== Peptidylprolyl isomerase (PP_2304), Pseudomonas putida [Q88KI6] ==

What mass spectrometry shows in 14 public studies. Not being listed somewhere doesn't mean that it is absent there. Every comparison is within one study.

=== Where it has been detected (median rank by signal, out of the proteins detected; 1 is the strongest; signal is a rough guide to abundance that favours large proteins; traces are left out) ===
* cultured cells: #280 of 2000 (14 studies, middle half 250 to 380)

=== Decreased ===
* engineered Pseudomonas putida KT2440 strain 2162 cells; gacA deletion vs parent strain: 1.7x (n=4)
* Pseudomonas putida KT2440 engineered strain 2595; 48 h vs 8 h in tubes: 1.6x (n=3)

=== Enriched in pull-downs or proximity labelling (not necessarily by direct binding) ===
* Pseudomonas putida KT2440 cells labeled in situ and enriched on streptavidin; PQQ2 probe vs native PQQ: 8.1x (n=4)
* Pseudomonas putida KT2440 cells labeled in situ and enriched on streptavidin; PQQ6 probe vs native PQQ: 2.6x (n=4)
* Pseudomonas putida KT2440 cells labeled in situ and enriched on streptavidin; PQQ4 probe vs native PQQ: 4.9x (n=4)